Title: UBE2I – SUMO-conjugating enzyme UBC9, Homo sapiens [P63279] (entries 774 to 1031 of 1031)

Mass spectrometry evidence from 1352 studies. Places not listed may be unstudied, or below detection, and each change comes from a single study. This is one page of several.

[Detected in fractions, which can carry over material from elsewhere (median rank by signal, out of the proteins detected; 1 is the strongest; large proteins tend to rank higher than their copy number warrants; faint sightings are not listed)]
HL-60 cells, nucleus | rank 200 of 1900 (1 study)
BLaER1 cells, chromatin | rank 340 of 4800 (1 study)
HD-MB03 cells, nucleus | rank 240 of 2200 (1 study)
MCF-7 cells, culture medium | rank 120 of 580 (1 study)
THP-1 cells, culture medium | rank 230 of 2000 (1 study)
NGP cells, plasma membrane | rank 420 of 5500 (1 study)
apoptotic bodies, extracellular vesicles | rank 270 of 2200 (1 study)
neuroblastoma tumoroids, culture medium | rank 200 of 1200 (1 study)
LoVo cells, culture medium | rank 270 of 2100 (1 study)
COLO 205 cells, culture medium | rank 290 of 2200 (1 study)
breast cancer cell lines, culture medium | rank 240 of 1500 (1 study)
naive pluripotent stem cells, chromatin | rank 480 of 5600 (1 study)
HCT116 cells, culture medium | rank 330 of 2400 (2 studies, 290 to 370)
glioblastoma cells, culture medium | rank 330 of 2300 (2 studies, 210 to 450)
HS-5 cells, culture medium | rank 300 of 1900 (1 study)
WI-26 fibroblasts, culture medium | rank 310 of 2000 (1 study)
U2OS cells, microtubule-enriched residue | rank 380 of 2800 (1 study)
HEK293 cells, mitochondria | rank 590 of 6900 (3 studies, 450 to 1100)
HEK293F cells, cytosol | rank 410 of 2900 (1 study)
aorta, heparin cation exchange peak | rank 330 of 1900 (1 study)
U2OS cells, mitochondrial membranes | rank 460 of 3600 (1 study)
spinal microtissues, culture medium | rank 220 of 830 (1 study)
HT-29 cells, culture medium | rank 360 of 2200 (1 study)
MCF7 cells, cytosol | rank 220 of 810 (1 study)
iPSC-derived cardiomyocytes, culture medium | rank 310 of 1500 (1 study)
tumoroids, culture medium | rank 230 of 760 (1 study)
U2OS cells, mitochondria-enriched membranes | rank 530 of 3900 (1 study)
HPDE cells, culture medium | rank 380 of 2000 (1 study)
neuroblastoma xenograft, plasma membrane | rank 580 of 4300 (1 study)
ASC52telo cells, extracellular vesicles | rank 540 of 3700 (1 study)
HCT116 cells, nucleus | rank 550 of 3500 (1 study)
NBL-S cells, plasma membrane | rank 660 of 4800 (1 study)
engineered vascular tissue, soluble extract | rank 880 of 8100 (1 study)
Caco-2 cells, culture medium | rank 450 of 2100 (2 studies, 440 to 460)
THP-1 macrophages, culture medium | rank 340 of 1200 (2 studies, 330 to 350)
H2228 cells, culture medium | rank 370 of 1300 (1 study)
HEK293F cells, nucleus | rank 720 of 5100 (1 study)
U2OS cells, chromatin | rank 610 of 3600 (2 studies, 490 to 730)
H522 cells, culture medium | rank 360 of 1300 (1 study)
fetal cortex cerebroids, cellular CHAPS-soluble fraction | rank 530 of 2700 (1 study)
MEG-01 cells, secretome | rank 500 of 2300 (1 study)
KBM-7 cells, chromatin | rank 580 of 3200 (1 study)
HNSCC cell lines, culture medium | rank 570 of 3000 (1 study)
HCT116 cells, cytoplasm | rank 570 of 3000 (2 studies, 400 to 740)
HEK293 cells, Sarkosyl-soluble fraction | rank 610 of 3300 (1 study)
SK-N-BE(2)-C cells, plasma membrane | rank 740 of 4900 (1 study)
SU-DHL-5 cells, chromatin | rank 620 of 3400 (1 study)
OVCAR-8 cells, cell surface | rank 390 of 1300 (1 study)
HEK293 cells, chromatin | rank 740 of 4500 (1 study)
NLF cells, plasma membrane | rank 740 of 4300 (1 study)
NCI-H2081 cells, culture medium | rank 430 of 1400 (1 study)
MDA-MB-468 cells, culture medium | rank 560 of 2400 (1 study)
induced pluripotent stem cells, culture medium | rank 450 of 1600 (1 study)
engineered vascular tissue, ECM-enriched extract (guanidine) | rank 1000 of 7800 (1 study)
JEG-3 cells, extracellular vesicles (Homo sapiens with Zika virus) | rank 480 of 1600 (1 study)
SH-SY5Y cells, plasma membrane | rank 820 of 4600 (1 study)
foreskin fibroblasts, cytoplasm | rank 930 of 5900 (1 study)
pancreatic cancer cell lines, nucleus | rank 650 of 2800 (1 study)
U937 cells, culture medium | rank 570 of 2100 (1 study)
HEK293 cells, nucleoplasm | rank 800 of 4000 (1 study)
foreskin fibroblasts, nucleus | rank 860 of 4500 (1 study)
umbilical vein endothelial cells, mitochondria (Homo sapiens with Acinetobacter baumannii) | rank 650 of 2600 (1 study)
C-33 A cells, cytoplasm | rank 620 of 2300 (1 study)
HEK293F cells, cytoplasm | rank 1000 of 5700 (1 study)
NB-EBC1 cells, plasma membrane | rank 940 of 5000 (1 study)
MDS-L cells, nucleus | rank 650 of 2400 (1 study)
PANC-1 cells, culture medium | rank 720 of 2800 (1 study)
HEK293 cells, cytosol | rank 830 of 3500 (1 study)
MIA PaCa-2 cells, culture medium | rank 740 of 2600 (2 studies, 730 to 740)
Jurkat cells, extracellular vesicles | rank 990 of 4600 (1 study)
MDA-MB-231 cells, cytosol | rank 960 of 4200 (1 study)
NCCIT cells, membranes | rank 880 of 3400 (1 study)
HEK293T cells, REEP5-positive ER membrane vesicles | rank 920 of 3700 (1 study)
pancreatic cancer cell lines, cell surface | rank 910 of 3600 (1 study)
brain microvascular endothelial cells, extracellular vesicles | rank 850 of 2900 (1 study)
HUVEC, culture medium | rank 910 of 3100 (1 study)
iPSC-derived cardiac fibroblast matrix, decellularized extracellular matrix | rank 1200 of 5700 (1 study)
Kelly cells, plasma membrane | rank 970 of 3400 (1 study)
colorectal cancer organoids, culture medium | rank 1000 of 3700 (1 study)
RPE1 cells, chromatin | rank 1200 of 4600 (1 study)
HEK293 cells, soluble fraction | rank 1100 of 4300 (1 study)
MDA-MB-231 cells, nucleus | rank 1200 of 4600 (1 study)
pancreatic cancer cell lines, culture medium | rank 1200 of 4100 (1 study)
IMR-5 cells, plasma membrane | rank 1300 of 4500 (1 study)
fibroblasts, nucleus | rank 1600 of 6600 (1 study)
fibroblasts, cytosol (Homo sapiens with Murine respirovirus) | rank 1600 of 5900 (1 study)
fibroblasts, cytosol | rank 1600 of 6100 (1 study)
fibroblasts, nucleus (Homo sapiens with Murine respirovirus) | rank 1700 of 6600 (1 study)
HEK293T cells, microsomes | rank 1700 of 6400 (1 study)

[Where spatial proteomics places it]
nucleus | NCI-H2009 cells, Flp-In 293 cells, U2OS cells, SGBS adipocytes, THP-1 cells
cytosol | SGBS preadipocytes, iPSC-CMs

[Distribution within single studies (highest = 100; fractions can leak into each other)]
haematopoietic and lymphoid cancer cell lines 100, autonomic ganglia cancer cell lines 70, liver cancer cell lines 55, large intestine cancer cell lines 55, down to central nervous system cancer cell lines 37
liver sinusoidal endothelial cells 100, Kupffer cells 60, hepatic stellate cells 30, hepatocytes 15
embryoid bodies 100, embryonic stem cells 85, foreskin fibroblasts 56
embryoid bodies 100, embryonic stem cells 91, foreskin fibroblasts 57
OCI-AML2 cells 100, THP-1 cells 97, OCI-AML5 cells 95, MM1 cells 92, down to HEL92.1.7 cells 46
SU.86.86 cells 100, TT cells 81, KYSE-270 cells 48, COR-L24 cells 39
HFE cells 100, MKN cells 89, NUGC cells 46
fractions of trophectoderm stem cells: whole 100, extracellular vesicles 25
CAL-33 cells 100, Jurkat cells 88, SK-N-AS cells 57, HEK293T cells 48
stromal vascular fraction 100, white adipose tissue 44, adipocytes 23
RPE1 cells 100, U2OS cells 81, HCT116 cells 40, HEK293T cells 38
K562 cells 100, Jurkat cells 78, A431 cells 74, SK-MEL-2 cells 64, down to SK-MEL-147 cells 43
AsPC-1 cells 100, Panc 10.05 cells 88, HPAC cells 78, SW1990 cells 39, down to MIA PaCa-2 cells 23
HLE cells 100, SNU-387 cells 95, PH5CH cells 92, SNU-182 cells 91, down to Huh-6 cells 50
JHOC-5 cells 100, IGROV1 cells 92, KURAMOCHI cells 89, SK-OV-3 cells 86, down to CaOV3 cells 46
gastric tumor tissue immune cells 100
NOMO-1 cells 100, K562 cells 78, MOLM-16 cells 44
fractions of HEK293T cells: REEP5-positive ER membrane vesicles 100, microsomes 57, whole 49
fractions of MDA-MB-231 cells: large extracellular vesicles 100, blebbisomes 93, motile vesicles 79, small extracellular vesicles 38

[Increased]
primary human brain astrocytes cultured from healthy cortical tissue; SARS-CoV-2 infection vs mock: 1.3× (n=3)
primary human brain astrocytes cultured from healthy cortical tissue; HIV-1 and SARS-CoV-2 co-infection vs mock: 1.3× (n=3)
human Calu-3 cells; SARS-CoV-2 infection (24 h) vs mock: 1.8× (n=3)
human cerebral organoids derived from stem cells; day 43 vs day 0 of differentiation: 1.4× (n=4)
colorectal adenocarcinoma tissue of colorectal cancer patients vs colonic mucosa of colorectal cancer patients; colorectal adenocarcinoma vs matched benign colonic mucosa: 1.6× (n=15)
microdissected parenchymal regions of pancreas from pancreatic ductal adenocarcinoma patients; neoplastic parenchyma vs histologically healthy acinar parenchyma: 2.6× (n=9)
hepatic progenitor cells (day 9 of differentiation) derived from human embryonic stem cells; HNF4A DNA-binding domain deletion vs wild type, at day 9: 2.2× (n=4)
immature hepatocytes (day 16 of differentiation) derived from human embryonic stem cells; HNF4A DNA-binding domain deletion vs wild type, at day 16: 2.1× (n=4)
human HT-1080 cells; BSO vs untreated, in PSTK knockout cells: 1.9× (n=5)
human H9 embryonic stem cell-derived induced neurons at day 12 of differentiation; FAM134C-GFP rescue vs double knockout without rescue: 1.5× (n=3)
small extracellular vesicles from the supernatant of human iPSC-derived astrocytes; JC polyomavirus infection (day 14) vs mock infection: 1.9× (n=4)
small extracellular vesicles from the supernatant of human iPSC-derived astrocytes; JC polyomavirus infection (day 21) vs mock infection: 3.5× (n=4)
small extracellular vesicles from the supernatant of human iPSC-derived astrocytes; JC polyomavirus infection (day 28) vs mock infection: 4.2× (n=4)
adjacent non-tumour kidney tissue from patients with chromophobe renal cell carcinoma; chromophobe renal cell carcinoma tumour vs adjacent healthy kidney tissue: 1.6× (n=10)
liver tissue from patients with hepatocellular carcinoma; hepatocellular carcinoma tumor vs adjacent non-tumor tissue: 1.9× (n=124)
formalin-fixed paraffin-embedded liver tissue from patients with hepatocellular carcinoma; lymphocyte-rich hepatocellular carcinoma vs adjacent normal tissue: 2.2× (n=13)
mitochondria isolated from COX4I1-knockout human MOLM-13 leukemia cells; wild-type COX4I1 cDNA vs empty vector: 1.4× (n=3)
extracellular vesicles secreted by human MOLM-14 acute myeloid leukemia cells; 100 nM crenolanib vs DMSO control: 1.4× (n=3)
extracellular vesicles secreted by human MOLM-14 acute myeloid leukemia cells; 10 nM crenolanib plus 50 nM HPI-1 vs DMSO control: 1.3× (n=3)
formalin-fixed paraffin-embedded pancreas tissue from people; acinar cell carcinoma vs normal: 1.9× (n=9)
formalin-fixed paraffin-embedded pancreas tissue from people; pancreatoblastoma vs normal: 3× (n=9)
formalin-fixed paraffin-embedded pancreas tissue from people; pancreatic ductal adenocarcinoma vs normal: 2.5× (n=9)
formalin-fixed paraffin-embedded pancreas tissue from people; pancreatoblastoma vs acinar cell carcinoma: 1.5× (n=10)
human PaTu-8902 pancreatic cancer cells; 5 uM brequinar (7 days) vs DMSO: 1.5× (n=3)
formalin-fixed paraffin-embedded soft tissue sarcoma tumours from patients; synovial sarcoma vs undifferentiated pleomorphic sarcoma: 1.6× (n=8)
sonicate fluid from arthroplasty components removed at revision surgery from people; periprosthetic joint infection vs non-infectious arthroplasty failure: 2.2× (n=24)
human SW620 colorectal adenocarcinoma cells vs human SW480 colorectal adenocarcinoma cells; SW620 vs SW480 cells: 1.3× (n=3)
post-mortem middle temporal lobe grey matter from human donors; early-onset Alzheimer's disease vs age-matched cognitively unimpaired younger controls: 1.6× (n=11)

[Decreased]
human A1847 ovarian cancer cells; dBET6-resistant vs parental: 1.5× (n=4)
human ASC/TERT1 adipose-derived mesenchymal stem cells carrying an empty vector; osteogenic induction for 14 days vs growth medium (day 0), mock control cells: 1.6× (n=3)
human ASC/TERT1 adipose-derived mesenchymal stem cells carrying a control shRNA vector; osteogenic induction for 14 days vs growth medium (day 0), control shRNA cells: 1.6× (n=3)
primary B cells isolated from human peripheral blood and cultured; EBV infection (2 days) vs uninfected: 1.5× (n=3)
primary B cells isolated from human peripheral blood and cultured; EBV infection (4 days) vs uninfected: 2.6× (n=3)
primary B cells isolated from human peripheral blood and cultured; EBV infection (7 days) vs uninfected: 2.5× (n=3)
primary B cells isolated from human peripheral blood and cultured; EBV infection (14 days) vs uninfected: 2.7× (n=3)
primary B cells isolated from human peripheral blood and cultured; EBV infection (28 days) vs uninfected: 2.9× (n=3)
10-week cortical organoids differentiated from human induced pluripotent stem cells vs human induced pluripotent stem cells (UCLiOO017-A-1 line); cortical organoids (IDMA medium) vs undifferentiated iPSCs: 2.1× (n=3)
10-week cortical organoids differentiated from human induced pluripotent stem cells vs human induced pluripotent stem cells (UCLiOO017-A-1 line); cortical organoids (BrainPhys medium) vs undifferentiated iPSCs: 4.2× (n=3)
human neocortex-derived neuroepithelial stem cell cultures; 60 days of differentiation vs undifferentiated stem cells: 2.3× (n=3)
human neocortex-derived neuroepithelial stem cell cultures; 90 days of differentiation vs undifferentiated stem cells: 2.4× (n=3)
human neocortex-derived neuroepithelial stem cell cultures; 120 days of differentiation vs undifferentiated stem cells: 2.4× (n=2)
human HEK293T cells; NDUFB10 knockout vs wild type: 1.5× (n=3)
human induced pluripotent stem cells undergoing hepatogenic differentiation; day 12 of hepatogenic differentiation vs day 0 undifferentiated: 2.4× (n=4)
human induced pluripotent stem cells undergoing hepatogenic differentiation; day 12 of HC3X differentiation vs day 0 undifferentiated: 2.6× (n=4)
human induced pluripotent stem cells undergoing hepatogenic differentiation; day 20 of HC3X differentiation vs day 0 undifferentiated: 2.1× (n=4)
human HepG2 cells; simvastatin (25 µM, 48 h) vs vehicle control: 2× (n=3, technical repeats)
human HFFF-TERT fibroblasts; MG132 (from 2 h after infection) vs no MG132, in vaccinia virus infection at 12 h: 1.3× (n=3)
human Huh7 hepatoma cells; MERS-CoV infection (24 h) vs mock: 1.5× (n=3)
H9 human embryonic stem cells differentiating into induced neurons by NGN2 induction; day 1 vs day 0 of neuronal differentiation: 3× (n=2)
H9 human embryonic stem cells differentiating into induced neurons by NGN2 induction; day 2 vs day 0 of neuronal differentiation: 3.4× (n=2)
H9 human embryonic stem cells differentiating into induced neurons by NGN2 induction; day 4 vs day 0 of neuronal differentiation: 3.5× (n=2)
H9 human embryonic stem cells differentiating into induced neurons by NGN2 induction; day 6 vs day 0 of neuronal differentiation: 3.2× (n=2); this study has 2 more such comparisons
human iPSC-derived NGN2-induced glial-free excitatory neurons (igNeurons) differentiated from iPSCs; day 40 neurons vs undifferentiated iPSCs: 3.1× (n=3)
human iPSC-derived cardiomyocytes; day 60 vs day 5 of maturation, cTnC D65A mutant: 2× (n=3)
human induced pluripotent stem cells differentiated into keratinocytes in culture; passage 0 vs day 17 of differentiation: 1.5× (n=5)
human Ff-I01 iPSCs differentiated into hepatocyte-like cells in 2D culture; day 7 of differentiation vs day 0 iPSCs: 1.3× (n=3)
human Ff-I01 iPSCs differentiated into hepatocyte-like cells in 2D culture; day 9 of differentiation vs day 0 iPSCs: 1.5× (n=3)
human Ff-I01 iPSCs differentiated into hepatocyte-like cells in 2D culture; day 11 of differentiation vs day 0 iPSCs: 1.9× (n=3)
human Ff-I01 iPSCs differentiated into hepatocyte-like cells in 2D culture; day 13 of differentiation vs day 0 iPSCs: 2.8× (n=3); this study has 2 more such comparisons
lysosomes isolated by Lyso-IP from human K562 CRISPRi cells (total lysosomal extract); ATP6V1E1 knockdown vs non-targeting control: 1.4× (n=3)
immortalized human KM155C25 skeletal muscle satellite cells; differentiation day 3 (72 h) vs proliferating myoblasts (day -1): 1.7× (n=3)
immortalized human KM155C25 skeletal muscle satellite cells; differentiation day 4 (96 h) vs proliferating myoblasts (day -1): 2× (n=3)
airway cells laser-microdissected from human lung tissue sections; fibrotic honeycomb airways vs non-fibrotic control airways: 1.5× (n=6)
human MCF-7 breast cancer cells FACS-sorted from 3D spheroids; co-culture with neural progenitor cells vs spheroids alone: 2.9× (n=4)
human MDA-MB-231 breast cancer cells; NEDD4 siRNA knockdown vs control siRNA: 1.3× (n=3)
human MDA-MB-231 breast cancer cells; palbociclib (7 days) vs DMSO, in serum-containing medium: 1.6× (n=2)
human MDA-MB-231 breast cancer cells; palbociclib (7 days) vs DMSO, serum-free medium for the last 24 h: 1.3× (n=3)
primary human myotubes differentiated in culture from skeletal muscle myoblasts in serum-free medium; IGF1 supplementation vs none, day 5 of differentiation: 1.5× (n=4)
primary human myotubes differentiated in culture from skeletal muscle myoblasts in serum-free medium; IGF1 supplementation vs none, day 7 of differentiation: 1.9× (n=4)
primary human myotubes differentiated in culture from skeletal muscle myoblasts in serum-free medium; IGF1 supplementation vs none, day 8 of differentiation: 1.7× (n=4)
primary human myotubes differentiated in culture from skeletal muscle myoblasts in serum-free medium; IGF1 supplementation vs none, day 9 of differentiation: 2× (n=4); this study has 3 more such comparisons
human NCI-H1975 lung carcinoma cells; TGF-beta (24 h) vs unstimulated: quantified only in H1975 unstimulated (n=3)
pancreatic cells differentiated in vitro from human embryonic stem cell line HUES8; day 59 duct-like organoids vs day 13 pancreatic progenitors: 1.6× (n=3)
human ReNcell neural stem cells differentiated into neurons; day 8 vs day 0 of neuronal induction, 2D culture: 1.7× (n=2)
human ReNcell neural stem cells differentiated into neurons; day 18 vs day 0 of neuronal induction, 2D culture: 1.7× (n=2)
human ReNcell neural stem cells differentiated into neurons; day 3 vs day 0 of neuronal induction, 3D culture: 1.5× (n=2)
human ReNcell neural stem cells differentiated into neurons; day 8 vs day 0 of neuronal induction, 3D culture: 1.9× (n=2)
human ReNcell neural stem cells differentiated into neurons; day 18 vs day 0 of neuronal induction, 3D culture: 2.7× (n=2)
human SH-SY5Y neuroblastoma cells; retinoic acid in 10% FBS for 6 days vs undifferentiated: 1.6× (n=3)
human SW620 colorectal cancer cells; oxaliplatin vs untreated, both with scramble siRNA: quantified only in siScramble (n=3)
human SW620 colorectal cancer cells; oxaliplatin vs untreated, both with OGT knockdown: quantified only in siOGT (n=3)
PMA-differentiated human THP-1 macrophages vs human THP-1 cells; PMA-differentiated M0 macrophages vs undifferentiated THP-1 monocytes: 1.5× (n=3)

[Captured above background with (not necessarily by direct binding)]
anti-FLAG pull-downs from human 293 cells transfected with FLAG-AK2 vs anti-FLAG pull-downs from human 293 cells transfected with empty vector; FLAG-AK2 pull-down vs empty vector pull-down, both SDA crosslinked in cells: 2.1× (n=3)
streptavidin pull-downs from human cultured cells expressing BirA*-Flag fusions; PHB2-BirA*-Flag pull-down vs BirA*-Flag alone: 4.2× (n=3)
anti-HA pull-downs from human cultured cells arrested in mitosis with nocodazole and treated with BI-2536; PLK1-3HA pull-down vs control pull-down: 5.5× (n=6)
chromatin immunoprecipitates from doxycycline-induced human H9-TCF7L1 embryonic stem cells; anti-FLAG (FLAG-TCF7L1) pull-down vs IgG control: quantified only in FLAG-TCF7L1 (n=3)
His-PARP10 pull-downs from human HCT116 cell lysate; PARP10 pull-down vs control pull-down: 2.3× (n=4)
streptavidin pull-downs of biotinylated nuclear proteins from human HCT116 cells; RBM42-APEX2 pull-down vs parental control without APEX2, both etoposide-treated: 2.5× (n=3)
streptavidin pull-downs from human HCT116 cells; RPN11-tag pull-down vs untagged wild-type control, both crosslinked: 3× (n=2)
streptavidin pull-downs from human HCT116 cells; RPN11-biotin pull-down vs untagged wild-type control, not crosslinked: quantified only in RPN11 bait (n=2)
streptavidin pull-downs of biotinylated proteins from human HEK293 Flp-In T-REx cells expressing FLAG-TurboID constructs; RNPS1 RRM-TurboID vs NLS-TurboID control: quantified only in RNPS1 RRM (n=4)
pull-downs from the nuclear fraction of DSP-crosslinked human HEK293-F cells; anti-CCT3 IP vs mock IgG IP, nuclear fraction: quantified only in nucleus CCT3 (n=4)
streptavidin pull-downs of biotinylated proteins from human HEK293 Flp-In cells expressing TurboID-RNF10 vs streptavidin pull-downs of biotinylated proteins from human HEK293 Flp-In cells expressing TurboID-eGFP; TurboID-RNF10 (24 h) pull-down vs TurboID-eGFP (6 h induction) pull-down: 2.1× (n=3)
antibody-guided proximity-labeling pull-downs from human HEK293T cells; anti-SSBP1 antibody vs control IgG: quantified only in SSBP1 antibody (n=3)
Strep-Tactin pull-downs from human HEK293T cell lysate; H1.2 pull-down vs empty beads: 62× (n=3)
Strep-tag pull-downs from human HEK293T cell lysate with recombinant H1.2 bait vs Strep-tag pull-downs from human HEK293T cell lysate with no bait protein; H1.2 pull-down vs beads only: 29× (n=3)
anti-FLAG pull-downs from human HEK293T cells; FLAG-Nup50 (aa 1-120) pull-down vs empty vector: quantified only in FLAG-Nup50 1-120 (n=3)
biotin-azide Neutravidin pull-downs of photo-crosslinked probe-labelled proteins from human SJSA-1 cells; OB-b3 probe (1 µM) vs null probe (20 µM): quantified only in OB-b3 probe (n=4)
biotin-azide Neutravidin pull-downs of photo-crosslinked probe-labelled proteins from human SJSA-1 cells; OP-1 probe (10 µM) vs null probe (20 µM): quantified only in OP-1 probe (n=4)
anti-PML immunoprecipitates from nuclear extracts of human triple-negative breast cancer cells; PML IP vs PML IP with competing PML peptide: 2.9× (n=3)
Ni-NTA pull-downs of RNF4-TULIP2 constructs from human U2OS cells; RNF4-TULIP2 pull-down vs RNF4-TULIP2-ΔGG pull-down: quantified only in RNF4-TULIP2 (n=2)
immunoprecipitates from human U2OS cells; anti-SUMO2/3 IP vs control IgG IP, in wild-type cells: quantified only in WT SUMO2/3 IP (n=3)
immunoprecipitates from human U2OS cells; anti-SUMO2/3 IP vs control IgG IP, in SENP3 knockout cells: quantified only in KO SUMO2/3 IP (n=3)
streptavidin pull-downs of APEX-biotinylated proteins from tetracycline-induced human U2OS cells under sodium arsenate stress; G3BP1-APEX vs NES-APEX pull-down, both with DMSO and arsenate stress: 2.6× (n=3)
streptavidin pull-downs of biotinylated proteins from human U87-MG cells expressing doxycycline-induced MX2 constructs with TurboID; MX2-TurboID fusion vs TurboID released from MX2 (T2A control), no interferon: quantified only in MX2 -IFN (n=4)
streptavidin pull-downs of biotinylated proteins from human U87-MG cells expressing doxycycline-induced MX2 constructs with TurboID; MX2-TurboID fusion vs TurboID released from MX2 (T2A control), both infected with HSV-1: 9.7× (n=4)
RIME chromatin pull-downs from human VCaP cells; SUMO2/3 pull-down vs IgG control pull-down, vehicle-treated: 13× (n=3)

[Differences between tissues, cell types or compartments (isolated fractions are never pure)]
Homo sapiens; embryonal carcinoma cells vs foreskin fibroblasts: 1.8× higher (n=3)
Homo sapiens; primary adipocytes vs stromal vascular fraction: 3.9× lower (n=7)
guanidine-HCl extracts of thoracic aortic aneurysm tissue from patients; anion exchange late peak vs protein extract: 14× lower (n=4)
guanidine-HCl extracts of thoracic aortic aneurysm tissue from patients; heparin cation exchange peak vs protein extract: 6.9× higher (n=4)
extracellular vesicles isolated by density gradient from postmortem brain tissue of individuals with Alzheimer's disease; density fraction 4 (endo-lysosomal-enriched EVs) vs fraction 1 (plasma membrane-enriched EVs): 2.3× lower (n=8)
extracellular vesicles isolated by density gradient from postmortem brain tissue of individuals with Alzheimer's disease; density fraction 8 vs fraction 1: 4× lower (n=5)
Homo sapiens CD4+ T cells; nucleus vs cytosol, resting cells: 2.7× lower (n=3)
Homo sapiens CD4+ T cells; membrane/organelle fraction vs cytosol, resting cells: 2.6× lower (n=3)
FACS-sorted cells from human cerebral organoids carrying a DCX-YFP reporter; DCX-YFP high vs DCX-YFP negative cells, time point 1: 6.3× higher (n=3)
FACS-sorted cells from human cerebral organoids carrying a DCX-YFP reporter; DCX-YFP positive vs negative cells, time point 2: 8.7× higher (n=3)
Homo sapiens cultured cells; nucleus vs cytoplasm in mock-infected cells: 1.6× higher (n=4)
Homo sapiens; cultured fibroblasts vs cultured keratinocytes: 2.1× higher (n=5)
conditioned medium of human DiFi colorectal cancer cells; supermeres vs extracellular vesicle pellet, 2D culture: quantified only in Supermere 2D (n=3)
conditioned medium of human DiFi colorectal cancer cells; supermeres vs extracellular vesicle pellet, 3D culture: 9× higher (n=3)
Homo sapiens; embryonic stem cells vs foreskin fibroblasts: 1.8× higher (n=3)
laser-microdissected epithelial cells from human fallopian tube lesions and high-grade serous carcinoma; FOXJ1-positive vs FOXJ1-negative epithelium: 1.6× lower (n=25)
Homo sapiens; fibroblasts vs embryonic stem cells: 1.8× lower (n=3)
Homo sapiens; foreskin fibroblasts vs H9 embryonic stem cells: 1.5× lower (n=3)
Homo sapiens; foreskin fibroblasts vs HS980 embryonic stem cells: 1.6× lower (n=3)
Homo sapiens HEK293F cells; nuclear fraction vs cytoplasmic fraction: 1.8× higher (n=4)
Homo sapiens; hepatic stellate cells vs hepatocytes: 2.2× higher (n=3)
Homo sapiens; hiPS cells vs HEK293 cells, both carrying inducible KRAB-dCas9: 1.6× higher (n=3)
Homo sapiens; KURAMOCHI vs NIHOVCAR3 cells: 1.9× higher (n=6)
Homo sapiens; KURAMOCHI vs CAOV3 cells: 1.9× higher (n=6)
sorted cells of the IDH1-mutant astrocytoma-derived line LGG275 after growth factor withdrawal; CD44-negative GLAST-negative oligodendrocyte-like cells vs CD44-positive GLAST-positive astrocyte-like cells: 2× higher (n=3)
Homo sapiens; liver sinusoidal endothelial cells vs hepatocytes: 6.7× higher (n=3)
extracellular vesicles from human MDA-MB-231 breast cancer cells; MoVes vs small EVs: 2.2× higher (n=3)
Homo sapiens; stroma vs tumor epithelium: 1.6× higher (n=15)
Homo sapiens; PC3 vs 22RV1 cells, both vehicle controls in full medium: 1.9× lower (n=2)
Homo sapiens; RKO cells vs iPSCs: 1.4× higher (n=3)
Homo sapiens; skull vs pelvis: 1.7× lower (n=15)
Homo sapiens; skull vs vertebra: 1.8× lower (n=15)
Homo sapiens; subacromial bursa vs supraspinatus tendon: 1.4× higher (n=7)
human SW480 colorectal cancer cells; small membrane-bound remnants vs cell lysate: 5.9× lower (n=3)
human SW620 colorectal cancer cells; small extracellular vesicles vs cell lysate: 7.5× lower (n=3)
human SW620 colorectal cancer cells; small membrane-bound remnants vs cell lysate: 2.9× lower (n=3)
Homo sapiens trophectoderm stem cells; extruded nanovesicles vs whole cell lysate: 4.3× lower (n=5)
Homo sapiens trophectoderm stem cells; extracellular vesicles vs whole cell lysate: 3.5× lower (n=6)
Homo sapiens; whole adipose tissue vs stromal vascular fraction: 1.9× lower (n=7)

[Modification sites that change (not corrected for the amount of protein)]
S71 phosphorylation (P63279): human OVCAR5 ovarian cancer cells; cisplatin for 24 h vs untreated, V5 control cells: 1.5× lower (n=4)
S71 phosphorylation (P63279): human OVCAR5 ovarian cancer cells; cisplatin for 24 h vs untreated, V5-CT45 cells: 2× lower (n=4)